# im:7150988 (Golgi-associated plant pathogenesis-related protein 1), Danio rerio [A0A0R4IVU8]

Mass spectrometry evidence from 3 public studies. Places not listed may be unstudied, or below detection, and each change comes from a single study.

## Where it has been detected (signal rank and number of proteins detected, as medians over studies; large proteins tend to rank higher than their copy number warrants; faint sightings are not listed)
embryo	rank 440 of 7700 (1 study)
larval trunk	rank 830 of 5700 (1 study)
larva	rank 1100 of 6000 (1 study)

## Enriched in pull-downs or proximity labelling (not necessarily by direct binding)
BONCAT (DBCO-agarose click) pull-downs from whole zebrafish larvae; AHA-labeled (4 mM, 48 h) vs unlabeled control: 4.6-fold (n=3)